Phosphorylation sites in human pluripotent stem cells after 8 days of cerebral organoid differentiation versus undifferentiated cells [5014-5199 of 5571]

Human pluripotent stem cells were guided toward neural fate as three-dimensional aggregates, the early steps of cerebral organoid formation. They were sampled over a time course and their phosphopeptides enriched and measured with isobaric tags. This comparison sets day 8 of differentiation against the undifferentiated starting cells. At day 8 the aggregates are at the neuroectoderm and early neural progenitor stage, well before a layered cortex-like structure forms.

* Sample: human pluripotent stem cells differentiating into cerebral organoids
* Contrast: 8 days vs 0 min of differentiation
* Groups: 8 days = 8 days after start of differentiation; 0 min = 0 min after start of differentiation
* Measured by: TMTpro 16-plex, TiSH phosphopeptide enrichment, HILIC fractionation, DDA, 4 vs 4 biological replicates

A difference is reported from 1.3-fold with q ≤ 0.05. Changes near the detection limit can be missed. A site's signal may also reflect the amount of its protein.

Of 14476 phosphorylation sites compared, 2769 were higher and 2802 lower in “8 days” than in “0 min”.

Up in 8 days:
* MEX3D T510 – RNA-binding protein MEX3D [Q86XN8]: 1.4×, 3/3 agree
* SRRT S26 – Serrate RNA effector molecule homolog [Q9BXP5]: 1.4×, 4/4 agree
* NAB2 S171 – NGFI-A-binding protein 2 [Q15742]: 1.4×, 4/4 agree
* AFF4 S549 – AF4/FMR2 family member 4 [Q9UHB7]: 1.4×, 4/4 agree
* SRGAP2 S930 – SLIT-ROBO Rho GTPase-activating protein 2 [O75044]: 1.4×, 3/3 agree
* EIF4ENIF1 S138 – Eukaryotic translation initiation factor 4E transporter [Q9NRA8]: 1.4×, 4/4 agree
* SH2B1 S125 – SH2B adapter protein 1 [Q9NRF2]: 1.4×, 4/4 agree
* BUD13 T147 – BUD13 homolog [Q9BRD0]: 1.4×, 4/4 agree
* NCOA6 S1325 – Nuclear receptor coactivator 6 [Q14686]: 1.4×, 4/4 agree
* PABIR1 S37 – PPP2R1A-PPP2R2A-interacting phosphatase regulator 1 [Q96E09]: 1.4×, 4/4 agree
* BUD13 S214 – BUD13 homolog [Q9BRD0]: 1.4×, 4/4 agree
* LSM14A S183 – Protein LSM14 homolog A [Q8ND56]: 1.4×, 4/4 agree
* SNTB2 S95 – Beta-2-syntrophin [Q13425]: 1.4×, 4/4 agree
* PHACTR4 S464 – Phosphatase and actin regulator 4 [Q8IZ21]: 1.4×, 4/4 agree
* CLASP1 S646 – CLIP-associating protein 1 [Q7Z460]: 1.4×, 4/4 agree
* MAPRE1 S165 – Microtubule-associated protein RP/EB family member 1 [Q15691]: 1.4×, 4/4 agree
* DPF2 S142 – Zinc finger protein ubi-d4 [Q92785]: 1.4×, 4/4 agree
* KIAA0430 S928 – Meiosis arrest female protein 1 [G8JLP4]: 1.4×, 4/4 agree
* WIZ T1337 – Protein Wiz [O95785]: 1.4×, 4/4 agree
* INTS1 S307 – Integrator complex subunit 1 [Q8N201]: 1.4×, 3/3 agree
* MIIP S303 – Migration and invasion-inhibitory protein [Q5JXC2]: 1.4×, 4/4 agree
* HNRNPL S101 – Heterogeneous nuclear ribonucleoprotein L [P14866]: 1.4×, 4/4 agree
* PARD3 S1223 – Partitioning defective 3 homolog [Q8TEW0]: 1.4×, 3/3 agree
* PABIR1 S62 – PPP2R1A-PPP2R2A-interacting phosphatase regulator 1 [Q96E09]: 1.4×, 4/4 agree
* ZSCAN5A S296 – Zinc finger and SCAN domain-containing protein 5A [Q9BUG6]: 1.4×, 3/3 agree
* PGM1 S117 – Phosphoglucomutase-1 [P36871]: 1.4×, 4/4 agree
* PHLDB1 S443 – Pleckstrin homology-like domain family B member 1 [Q86UU1]: 1.4×, 4/4 agree
* CAMSAP2 S1313 – Calmodulin-regulated spectrin-associated protein 2 [Q08AD1]: 1.4×, 3/3 agree
* FAM65B S21 – Protein FAM65B [F5H029]: 1.4×, 4/4 agree
* PSMF1 S152 – Proteasome inhibitor PI31 subunit [Q92530]: 1.4×, 4/4 agree
* DYNC2I1 S176 – Cytoplasmic dynein 2 intermediate chain 1 [Q8WVS4]: 1.4×, 4/4 agree
* TP53BP1 S1462 – TP53-binding protein 1 [Q12888]: 1.4×, 4/4 agree
* KDM3B S1253 – Lysine-specific demethylase 3B [Q7LBC6]: 1.4×, 4/4 agree
* CDC42EP4 S64 – Cdc42 effector protein 4 [Q9H3Q1]: 1.4×, 4/4 agree
* LINC00479 T117 – Putative uncharacterized protein encoded by LINC00479 [Q96M42]: 1.4×, 3/3 agree
* RAMAC S36 – RNA guanine-N7 methyltransferase activating subunit [Q9BTL3]: 1.4×, 4/4 agree
* FOXO3B S19 – Forkhead box protein O3B [A0A2Z4LIS9]: 1.4×, 4/4 agree
* NCOR1 S1111 – Nuclear receptor corepressor 1 [O75376]: 1.4×, 4/4 agree
* FLYWCH2 S21 – FLYWCH family member 2 [Q96CP2]: 1.4×, 4/4 agree
* NFKB2 S222 – Nuclear factor NF-kappa-B p100 subunit [Q00653]: 1.4×, 3/3 agree
* HNRNPC S240 – Heterogeneous nuclear ribonucleoproteins C1/C2 [P07910]: 1.4×, 4/4 agree
* TOB2 S222 – Protein Tob2 [Q14106]: 1.4×, 4/4 agree
* TERF2IP S203 – Telomeric repeat-binding factor 2-interacting protein 1 [Q9NYB0]: 1.4×, 4/4 agree
* RBM8A S42 – RNA-binding protein 8A [Q9Y5S9]: 1.4×, 4/4 agree
* TRIM24 S654 – Transcription intermediary factor 1-alpha [O15164]: 1.4×, 4/4 agree
* TAF12 S51 – Transcription initiation factor TFIID subunit 12 [Q16514]: 1.4×, 4/4 agree
* CCAR2 S626 – Cell cycle and apoptosis regulator protein 2 [Q8N163]: 1.4×, 4/4 agree
* PHLDB1 S324 – Pleckstrin homology-like domain family B member 1 [Q86UU1]: 1.4×, 4/4 agree
* NCOA5 S126 – Nuclear receptor coactivator 5 [Q9HCD5]: 1.4×, 4/4 agree
* ZMYM2 S833 – Zinc finger MYM-type protein 2 [Q9UBW7]: 1.4×, 3/3 agree
* NUCKS1 S204 – Nuclear ubiquitous casein and cyclin-dependent kinase substrate 1 [Q9H1E3]: 1.4×, 3/3 agree
* MAP7D1 S86 – MAP7 domain-containing protein 1 [Q3KQU3]: 1.4×, 4/4 agree
* MAP1B S614 – Microtubule-associated protein 1B [P46821]: 1.4×, 4/4 agree
* PHF14 S290 – PHD finger protein 14 [O94880]: 1.4×, 3/3 agree
* RSRC1 S61 – Serine/Arginine-related protein 53 [Q96IZ7]: 1.4×, 4/4 agree
* SLTM S1014 – SAFB-like transcription modulator [Q9NWH9]: 1.4×, 4/4 agree
* TBC1D9B S435 – TBC1 domain family member 9B [Q66K14]: 1.4×, 4/4 agree
* LASP1 S146 – LIM and SH3 domain protein 1 [Q14847]: 1.3×, 4/4 agree
* KTN1 S75 – Kinectin [Q86UP2]: 1.3×, 4/4 agree
* MTCL2 S1459 – Microtubule cross-linking factor 2 [O94964]: 1.3×, 4/4 agree
* TNKS1BP1 S983 – 182 kDa tankyrase-1-binding protein [Q9C0C2]: 1.3×, 4/4 agree
* BABAM1 S8 – BRISC and BRCA1-A complex member 1 [Q9NWV8]: 1.3×, 4/4 agree
* SEC31A S799 – Protein transport protein Sec31A [O94979]: 1.3×, 4/4 agree
* ZC3H18 S173 – Zinc finger CCCH domain-containing protein 18 [Q86VM9]: 1.3×, 4/4 agree
* GTF3C4 S611 – General transcription factor 3C polypeptide 4 [Q9UKN8]: 1.3×, 4/4 agree
* PNN S658 – Pinin [Q9H307]: 1.3×, 4/4 agree
* SORT1 S825 – Sortilin [Q99523]: 1.3×, 4/4 agree
* MTDH S426 – Protein LYRIC [Q86UE4]: 1.3×, 4/4 agree
* DCP1B S275 – mRNA-decapping enzyme 1B [Q8IZD4]: 1.3×, 3/3 agree
* SVIL S1120 – Supervillin [O95425]: 1.3×, 3/3 agree
* MAP3K1 S292 – Mitogen-activated protein kinase kinase kinase 1 [Q13233]: 1.3×, 4/4 agree
* CTNNB1 S675 – Catenin beta-1 [P35222]: 1.3×, 4/4 agree
* TAB2 S450 – TGF-beta-activated kinase 1 and MAP3K7-binding protein 2 [Q9NYJ8]: 1.3×, 4/4 agree
* PARD3 T350 – Partitioning defective 3 homolog [Q8TEW0]: 1.3×, 4/4 agree
* DCP1A S523 – mRNA-decapping enzyme 1A [Q9NPI6]: 1.3×, 4/4 agree
* SSH2 S1217 – Protein phosphatase Slingshot homolog 2 [Q76I76]: 1.3×, 3/3 agree
* ARHGAP5 S1218 – Rho GTPase-activating protein 5 [Q13017]: 1.3×, 4/4 agree
* PRPSAP2 S219 – Phosphoribosyl pyrophosphate synthase-associated protein 2 [O60256]: 1.3×, 4/4 agree
* RAD54L2 T1260 – Helicase ARIP4 [Q9Y4B4]: 1.3×, 4/4 agree
* ADNP S921 – Activity-dependent neuroprotector homeobox protein [Q9H2P0]: 1.3×, 4/4 agree
* ARID4A S863 – AT-rich interactive domain-containing protein 4A [P29374]: 1.3×, 4/4 agree
* TP53BP1 S1094 – TP53-binding protein 1 [Q12888]: 1.3×, 4/4 agree
* MAP1A S1675 – Microtubule-associated protein 1A [P78559]: 1.3×, 3/3 agree
* BSN S108 – Protein bassoon [Q9UPA5]: 1.3×, 3/3 agree
* MAP7D2 S290 – MAP7 domain-containing protein 2 [Q96T17]: 1.3×, 4/4 agree
* TP53BP1 S566 – TP53-binding protein 1 [Q12888]: 1.3×, 4/4 agree
* NCBP1 S674 – Nuclear cap-binding protein subunit 1 [Q09161]: 1.3×, 4/4 agree
* MAP7D1 S399 – MAP7 domain-containing protein 1 [Q3KQU3]: 1.3×, 4/4 agree
* SNX29 S810 – Sorting nexin-29 [Q8TEQ0]: 1.3×, 4/4 agree
* CDS2 S33 – Phosphatidate cytidylyltransferase 2 [O95674]: 1.3×, 4/4 agree
* MAP4 S1151 – Microtubule-associated protein [P27816]: 1.3×, 4/4 agree
* SCAF1 S872 – Splicing factor, arginine/serine-rich 19 [Q9H7N4]: 1.3×, 4/4 agree

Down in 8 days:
* RPLP2 S105 – Large ribosomal subunit protein P2 [P05387]: 1.4×, 4/4 agree
* TJP1 S178 – Tight junction protein ZO-1 [Q07157]: 1.4×, 4/4 agree
* HN1L T64 – Hematological and neurological expressed 1-like protein [A6NGP5]: 1.4×, 4/4 agree
* CARHSP1 S30 – Calcium-regulated heat-stable protein 1 [Q9Y2V2]: 1.4×, 4/4 agree
* ARHGEF26 S392 – Rho guanine nucleotide exchange factor 26 [Q96DR7]: 1.4×, 4/4 agree
* RAB11FIP5 S209 – Rab11 family-interacting protein 5 [Q9BXF6]: 1.4×, 4/4 agree
* KRI1 S639 – Protein KRI1 homolog [Q8N9T8]: 1.4×, 4/4 agree
* ATP2B4 T1181 – Plasma membrane calcium-transporting ATPase 4 [P23634]: 1.4×, 4/4 agree
* ERCC6L2 S961 – DNA excision repair protein ERCC-6-like 2 [Q5T890]: 1.4×, 3/3 agree
* POU2F1 S385 – POU domain, class 2, transcription factor 1 [P14859]: 1.4×, 4/4 agree
* NIBAN2 S665 – Protein Niban 2 [Q96TA1]: 1.4×, 4/4 agree
* ANK3 T4332 – Ankyrin-3 [Q12955]: 1.4×, 4/4 agree
* NUMA1 S1840 – Nuclear mitotic apparatus protein 1 [Q14980]: 1.4×, 4/4 agree
* CCDC6 S244 – Coiled-coil domain-containing protein 6 [Q16204]: 1.4×, 4/4 agree
* AIF1L S134 – Allograft inflammatory factor 1-like [Q9BQI0]: 1.4×, 4/4 agree
* MAGI1 T1310 – Membrane-associated guanylate kinase, WW and PDZ domain-containing protein 1 [Q96QZ7]: 1.4×, 4/4 agree
* GTF3A S175 – Transcription factor IIIA [Q92664]: 1.4×, 4/4 agree
* NSRP1 T275 – Nuclear speckle splicing regulatory protein 1 [Q9H0G5]: 1.4×, 4/4 agree
* MAP4K4 T915 – Mitogen-activated protein kinase kinase kinase kinase 4 [O95819]: 1.4×, 4/4 agree
* INCENP S275 – Inner centromere protein [Q9NQS7]: 1.4×, 4/4 agree
* TBC1D13 S183 – TBC1 domain family member 13 [Q9NVG8]: 1.4×, 3/3 agree
* TYRO3 S869 – Receptor protein-tyrosine kinase [Q06418]: 1.4×, 4/4 agree
* PASK S939 – PAS domain-containing serine/threonine-protein kinase [Q96RG2]: 1.4×, 4/4 agree
* HN1L S18 – Hematological and neurological expressed 1-like protein [A6NGP5]: 1.4×, 4/4 agree
* CHAMP1 S675 – Chromosome alignment-maintaining phosphoprotein 1 [Q96JM3]: 1.4×, 4/4 agree
* PHIP S1502 – PH-interacting protein [Q8WWQ0]: 1.4×, 3/3 agree
* NOP2 S58 – 28S rRNA (cytosine(4447)-C(5))-methyltransferase [P46087]: 1.4×, 4/4 agree
* MAP3K7 S367 – Mitogen-activated protein kinase kinase kinase 7 [O43318]: 1.4×, 3/3 agree
* SRRM2 S1621 – Serine/arginine repetitive matrix protein 2 [Q9UQ35]: 1.4×, 4/4 agree
* ANK3 T4258 – Ankyrin-3 [Q12955]: 1.4×, 4/4 agree
* RRBP1 S604 – Ribosome-binding protein 1 [Q9P2E9]: 1.4×, 4/4 agree
* MKI67 S579 – Proliferation marker protein Ki-67 [P46013]: 1.4×, 4/4 agree
* PLEKHG3 S76 – Pleckstrin homology domain-containing family G member 3 [A1L390]: 1.4×, 4/4 agree
* BRCA2 S3319 – Breast cancer type 2 susceptibility protein [P51587]: 1.4×, 4/4 agree
* ARID3B S381 – AT-rich interactive domain-containing protein 3B [Q8IVW6]: 1.4×, 4/4 agree
* AKAP12 T597 – A-kinase anchor protein 12 [Q02952]: 1.4×, 4/4 agree
* CARMIL1 S1314 – F-actin-uncapping protein LRRC16A [Q5VZK9]: 1.4×, 4/4 agree
* PTBP1 S459 – Polypyrimidine tract-binding protein 1 [P26599]: 1.4×, 4/4 agree
* ZC3H14 S421 – Zinc finger CCCH domain-containing protein 14 [Q6PJT7]: 1.4×, 4/4 agree
* MINK1 S733 – Misshapen-like kinase 1 [Q8N4C8]: 1.4×, 4/4 agree
* ECT2 T444 – Protein ECT2 [Q9H8V3]: 1.4×, 4/4 agree
* HNRNPA3 S14 – Heterogeneous nuclear ribonucleoprotein A3 [P51991]: 1.4×, 4/4 agree
* CTNND1 S920 – Catenin delta-1 [O60716]: 1.4×, 4/4 agree
* CAMSAP1 S217 – Calmodulin-regulated spectrin-associated protein 1 [Q5T5Y3]: 1.4×, 3/3 agree
* ATXN2L S409 – Ataxin-2-like protein [Q8WWM7]: 1.4×, 4/4 agree
* SRSF6 S303 – Serine/arginine-rich splicing factor 6 [Q13247]: 1.4×, 4/4 agree
* ZMYND8 T746 – MYND-type zinc finger-containing chromatin reader ZMYND8 [Q9ULU4]: 1.4×, 4/4 agree
* UFD1 S245 – Ubiquitin recognition factor in ER-associated degradation protein 1 [Q92890]: 1.4×, 3/3 agree
* NGDN S143 – Neuroguidin [Q8NEJ9]: 1.4×, 3/3 agree
* FAM178A S68 – Protein FAM178A [A0A3B3IRS8]: 1.4×, 3/3 agree
* NPM1 Y67 – Nucleophosmin [P06748]: 1.4×, 4/4 agree
* CCNL2 S330 – Cyclin-L2 [Q96S94]: 1.4×, 4/4 agree
* UQCRFS1 S107 – Cytochrome b-c1 complex subunit Rieske, mitochondrial [P47985]: 1.4×, 4/4 agree
* MPG S78 – DNA-3-methyladenine glycosylase [P29372]: 1.4×, 4/4 agree
* ZNF775 S71 – Zinc finger protein 775 [Q96BV0]: 1.4×, 3/3 agree
* CAMSAP3 S334 – Calmodulin-regulated spectrin-associated protein 3 [Q9P1Y5]: 1.4×, 4/4 agree
* ZNF638 S1401 – Zinc finger protein 638 [Q14966]: 1.4×, 4/4 agree
* EIF5B T303 – Eukaryotic translation initiation factor 5B [O60841]: 1.4×, 4/4 agree
* LARP1 S220 – La-related protein 1 [Q6PKG0]: 1.4×, 4/4 agree
* DBR1 S514 – Lariat debranching enzyme [Q9UK59]: 1.4×, 4/4 agree
* INTS3 S995 – Integrator complex subunit 3 [Q68E01]: 1.3×, 4/4 agree
* WDR62 S49 – WD repeat-containing protein 62 [O43379]: 1.3×, 3/3 agree
* PIN4 S23 – Peptidyl-prolyl cis-trans isomerase NIMA-interacting 4 [Q9Y237]: 1.3×, 4/4 agree
* RAP1GAP S515 – Rap1 GTPase-activating protein 1 [P47736]: 1.3×, 4/4 agree
* DBF4 T510 – Protein DBF4 homolog A [Q9UBU7]: 1.3×, 4/4 agree
* NUMA1 S169 – Nuclear mitotic apparatus protein 1 [Q14980]: 1.3×, 4/4 agree
* MAPK1IP1L S15 – MAPK-interacting and spindle-stabilizing protein-like [Q8NDC0]: 1.3×, 4/4 agree
* NOP56 S570 – Nucleolar protein 56 [O00567]: 1.3×, 4/4 agree
* LZTS2 S570 – Leucine zipper putative tumor suppressor 2 [Q9BRK4]: 1.3×, 4/4 agree
* SRRM2 T1892 – Serine/arginine repetitive matrix protein 2 [Q9UQ35]: 1.3×, 4/4 agree
* EIF4B S504 – Eukaryotic translation initiation factor 4B [P23588]: 1.3×, 4/4 agree
* SIPA1L1 S1087 – Signal-induced proliferation-associated 1-like protein 1 [O43166]: 1.3×, 3/3 agree
* LIN28A S200 – Protein lin-28 homolog A [Q9H9Z2]: 1.3×, 4/4 agree
* SLC44A1 S644 – Choline transporter-like protein 1 [Q8WWI5]: 1.3×, 4/4 agree
* TPX2 S486 – Targeting protein for Xklp2 [Q9ULW0]: 1.3×, 4/4 agree
* EHBP1 S295 – EH domain-binding protein 1 [Q8NDI1]: 1.3×, 4/4 agree
* SV2A S127 – Synaptic vesicle glycoprotein 2A [Q7L0J3]: 1.3×, 4/4 agree
* SH3BP4 S131 – SH3 domain-binding protein 4 [Q9P0V3]: 1.3×, 4/4 agree
* CDCA3 S222 – Cell division cycle-associated protein 3 [Q99618]: 1.3×, 4/4 agree
* JMJD1C S459 – Probable JmjC domain-containing histone demethylation protein 2C [A0A1W2PNZ9]: 1.3×, 4/4 agree
* KIF16B S575 – Kinesin-like protein KIF16B [Q96L93]: 1.3×, 3/3 agree
* SNTB1 S389 – Beta-1-syntrophin [Q13884]: 1.3×, 4/4 agree
* NFX1 S150 – Transcriptional repressor NF-X1 [Q12986]: 1.3×, 4/4 agree
* NVL S211 – Nuclear valosin-containing protein-like [O15381]: 1.3×, 3/3 agree
* ARAP1 S70 – Arf-GAP with Rho-GAP domain, ANK repeat and PH domain-containing protein 1 [Q96P48]: 1.3×, 4/4 agree
* PHC1 S862 – Polyhomeotic-like protein 1 [P78364]: 1.3×, 4/4 agree
* SNAP23 S20 – Synaptosomal-associated protein 23 [O00161]: 1.3×, 4/4 agree
* CALCOCO1 S563 – Calcium-binding and coiled-coil domain-containing protein 1 [Q9P1Z2]: 1.3×, 4/4 agree
* STAU2 S440 – Double-stranded RNA-binding protein Staufen homolog 2 [Q9NUL3]: 1.3×, 4/4 agree
* KIFC1 S6 – Kinesin-like protein KIFC1 [Q9BW19]: 1.3×, 4/4 agree
* ANKRD11 S944 – Ankyrin repeat domain-containing protein 11 [Q6UB99]: 1.3×, 4/4 agree
* ATF7IP S477 – Activating transcription factor 7-interacting protein 1 [Q6VMQ6]: 1.3×, 4/4 agree
* PRRC2A S2113 – Protein PRRC2A [P48634]: 1.3×, 4/4 agree
* CDK7 T170 – Cyclin-dependent kinase 7 [P50613]: 1.3×, 4/4 agree